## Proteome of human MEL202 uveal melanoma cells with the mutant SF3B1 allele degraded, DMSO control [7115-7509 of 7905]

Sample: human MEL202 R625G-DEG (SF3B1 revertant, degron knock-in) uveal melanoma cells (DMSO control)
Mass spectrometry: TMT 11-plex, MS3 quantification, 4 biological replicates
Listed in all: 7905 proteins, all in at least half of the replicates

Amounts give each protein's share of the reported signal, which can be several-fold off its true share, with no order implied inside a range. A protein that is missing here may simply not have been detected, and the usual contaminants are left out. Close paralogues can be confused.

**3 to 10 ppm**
ABCD4
ACD
ACTR3B
ADAP1
ADAT3
ADCY3
AFAP1L1
AGO3
AGPAT1
AHDC1
AKR7A2
ALDH3B1
ALKBH4
AMOTL1
ANGPTL2
ANKRD13C
ANKRD16
ANKRD54
ANTXR1
AP4B1
APLF
ARB2A
ARHGAP19
ARMC5
ARMCX4
ASAP3
ASPHD1
ATF6B
ATF7-NPFF
ATG14
ATXN7
AZGP1
AZI2
B3GALNT2
B4GALNT1
B4GALT5
B4GAT1
BBLN
BFAR
BORCS7-ASMT
BORCS8
BRMS1
BTBD2
BTBD9
C15orf39
C16orf87
C6orf47
CASTOR2
CBX6
CCDC150
CCDC92
CCND1
CCNYL1
CDC42EP2
CDCA4
CDCA7L
CDKN1B
CDKN2C
CEBPB
CENPL
CENPS
CEP83
CEP89
CEPT1
CES2
CFAP418
CHPT1
CIBAR1
CLCN5
CLN3
CLUAP1
CLYBL
CMTR2
CNNM1
COL3A1
COMMD3
COQ10B
COX18
CRAMP1
CREB5
CRIM1
CRY2
CSNK1G1
CTNNAL1
CXorf38
CYP2J2
CYP7B1
DCLK2
DCP1B
DEPDC1
DERPC
DGLUCY
DHDDS
DHRSX
DIXDC1
DNAH7
DNAJB5
DTD2
DTWD2
DUSP22
DVL1P1
E2F5
EDEM1
EEF1AKMT1
EFEMP1
EIF2AK1
EML1
FAM13B
FAM168A
FAM193B
FAM200C
FAM210B
FAM3A
FAM53B
FANCE
FASTK
FBRS
FBXL12
FBXL20
FBXO38
FBXO45
FBXW9
FHDC1
FOXD3
FOXF2
FOXO1
FOXP1
FYN
GABARAPL1
GAS7
GATAD1
GBA2
GFOD1
GNB1L
GPANK1
GPBP1
GPC3
GPR108
GSPT2
GXYLT1
HBEGF
HDAC7
HELB
HIVEP1
HLA-C
HLA-E
HOXB9
HPSE
HSPG2
HTRA1
IFNAR1
IFT140
IFT46
IFT88
INAVA
ING2
INO80C
ISCA2
ITGA9
ITPR1
ITPRIP
JRK
JUNB
KCNAB1
KCTD1
KDELR1
KDM4C
KDM4D
KDM6B
KIF24
KLHDC10
KMT5C
KRBA1
KYAT1
LBH
LCOR
LCORL
LCP1
LDB1
LEF1
LIAS
LLGL2
LMBRD1
LNP1
LONRF2
LRRC45
LRRK2
LTBR
MACROD1
MACROD2
MAFK
MAML3
MAN2C1
MAP1A
MAP1LC3A
MAP3K1
MAPDA
MARK4
MBTPS1
MCL1
METTL25
MFSD1
MFSD5
MGRN1
Mgu
MIB2
MICALL2
MIEF1
MLST8
MPPE1
MRPL35
MRPL55
MSANTD3
MT-CO1
MTBP
MYO3B
MYORG
NABP2
NADK
NAIF1
NBR1
NECAB2
NEMP2
NEO1
NFKBIA
NFYA
NHSL3
NIPA2
NKIRAS2
NMT2
NTHL1
NUDT14
NXT2
OGG1
OLFM1
P3H2
PAAF1
PANK3
PARP12
PCDH1
PDK2
PEX13
PFKFB1
PHC1
PHC3
PHF20
PHF21A
PI4K2B
PIGH
PIP4P1
PJA2
PKNOX2
PKP4
PLEKHF1
PLEKHJ1
PMS2CL
POLM
POLR2I
POTEF
PPP1R11
PPP2R2D
PPP2R3B
PTPDC1
PWWP2B
RAB28
RAB3IL1
RAD51B
RBBP8
RBM47
RBMXL1
RCBTB2
RCN3
RGS2
RGS3
RIPOR2
RIT1
RNF11
RNF121
RNF146
RNF149
RNF216
RNF34
RNF4
ROBO2
RPP14
RRAGD
RUSC1
SATB1
SBSPON
SCLT1
SCRN2
SDC4
SDF2L1
SEC61G
SEMA3C
SENP2
SERPINA5
SETD6
SFMBT2
SIPA1L3
SLC16A7
SLC25A28
SLC25A29
SLC25A36
SLC25A37
SLC25A44
SLC27A3
SLC44A2
SLC46A1
SLX4
SMIM19
SMURF2
SNAPC2
SNX11
SPOP
SPPL2B
SREK1IP1
SRF
SRPX
SSBP3
SSH1
STAMBPL1
STARD3
STEAP3
SYNC
SZT2
TAF13
TAF1B
TBPL1
TCAIM
TCEAL9
TECPR1
TESC
TEX30
TFAP4
TFE3
THAP4
TIGD2
TK2
TMA7
TMCO4
TMEM35B
TMEM38B
TMEM39B
TMEM98
TMEM9B
TNIK
TOB1
TOMM7
TOPORS
TPCN2
TPGS1
TRAK1
TRAPPC14
TRDMT1
TRIM37
TRIM41
TRMT2B
TSPAN9
TTC38
TUBAL3
TUBD1
TYRO3
UBE2J2
ULK3
USP6NL
VKORC1
VMA22
WDFY2
WHAMM
WSB2
XPA
YY1AP1
ZBED4
ZBED6
ZBTB2
ZBTB47
ZMAT3
ZNF16
ZNF189
ZNF195
ZNF211
ZNF250
ZNF277
ZNF410
ZNF460
ZNF646
ZNF649
ZNF654
ZNF701
ZNF709
ZNF746
ZNHIT1
ZRANB3
ZSCAN25